**C37C3.2, Eukaryotic translation initiation factor 5, Caenorhabditis elegans**

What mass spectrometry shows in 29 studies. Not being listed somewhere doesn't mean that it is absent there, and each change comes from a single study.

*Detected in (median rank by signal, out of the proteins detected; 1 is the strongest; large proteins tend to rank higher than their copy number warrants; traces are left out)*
whole organism; #690 of 3800 (7 studies, 280 to 1100)
L4 larva; #710 of 3800 (2 studies, 600 to 830)
whole animal; #800 of 4700 (4 studies, 720 to 860)
whole worm; #450 of 1400 (1 study)
young adult; #840 of 4900 (3 studies, 630 to 890)
whole body; #960 of 5100 (7 studies, 550 to 1600)
embryo; #680 of 1900 (1 study)
gonad; #870 of 2500 (1 study)
adult worm; #860 of 2100 (1 study)
dauer larva; #1100 of 3100 (1 study)
intestine; #980 of 2100 (1 study)
larva; #1300 of 3300 (1 study)
gravid adult; #1600 of 3400 (1 study)

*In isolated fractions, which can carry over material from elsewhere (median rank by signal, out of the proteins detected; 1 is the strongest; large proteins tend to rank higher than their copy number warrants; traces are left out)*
whole-animal lysate, soluble fraction; #640 of 4000 (1 study)
whole-animal lysate, insoluble fraction; #680 of 2700 (1 study)
whole animal, polysomes; #770 of 2900 (1 study)
L4 larva, mitochondria; #1100 of 5900 (1 study)

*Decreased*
whole adult C. elegans worms; day 15 vs day 1 of adulthood, wild type: 1.6-fold (n=4)

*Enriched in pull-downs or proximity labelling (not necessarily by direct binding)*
oligo(dT) pull-downs from young adult wild-type Caenorhabditis elegans worms; UV-crosslinked vs non-crosslinked oligo(dT) capture, wild type: quantified only in WT crosslinked (n=2)

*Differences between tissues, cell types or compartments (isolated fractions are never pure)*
Caenorhabditis elegans; gonad vs intestine: 5.2-fold higher (n=3)